PGAM2 (Phosphoglycerate mutase), Cavia porcellus [H0V8B2]

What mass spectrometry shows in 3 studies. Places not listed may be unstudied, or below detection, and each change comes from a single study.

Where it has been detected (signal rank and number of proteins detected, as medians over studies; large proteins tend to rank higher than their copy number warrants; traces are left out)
* cochlea — no. 550 of 1300 (1 study)
* sclera — no. 2500 of 6100 (1 study)
* choroid — no. 3600 of 6700 (1 study)

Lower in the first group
* left ventricle free wall of guinea pig hearts; aortic constriction plus isoproterenol heart failure vs sham control: 1.4-fold (n=4)